Rho GDP dissociation inhibitor (GDI) gamma (ARHGDIB) in Danio rerio

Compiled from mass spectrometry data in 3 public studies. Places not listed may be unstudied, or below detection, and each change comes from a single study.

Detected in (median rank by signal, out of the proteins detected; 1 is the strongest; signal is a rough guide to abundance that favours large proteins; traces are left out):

• embryo  rank 840 of 7700 (1 study)
• larva  rank 2300 of 6000 (1 study)
• liver  rank 3200 of 5200 (1 study)